PA3618 (CinA C-terminal domain-containing protein) in Pseudomonas aeruginosa

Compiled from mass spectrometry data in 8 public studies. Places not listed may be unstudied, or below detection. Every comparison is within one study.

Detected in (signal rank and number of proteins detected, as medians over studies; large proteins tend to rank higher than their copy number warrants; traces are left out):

* cultured cells	no. 1600 of 3300 (7 studies, 760 to 2000)
* cultured cells (Pseudomonas aeruginosa with Pseudomonas phage phiKZ)	no. 1800 of 3000 (2 studies, 1600 to 2000)

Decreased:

* carbenicillin (4 h) vs untreated 4 h control — Pseudomonas aeruginosa clinical isolate LESB58 grown in cation-adjusted Mueller-Hinton broth — 1.5× (n=4)
* oxaborole-resistant mutant 5 vs wild type — Pseudomonas aeruginosa cultured in LB medium to early stationary phase — 3.2× (n=4)
* oxaborole-resistant mutant 7 vs wild type — Pseudomonas aeruginosa cultured in LB medium to early stationary phase — 4.2× (n=4)
* oxaborole-resistant mutant 11 vs wild type — Pseudomonas aeruginosa cultured in LB medium to early stationary phase — 2.7× (n=4)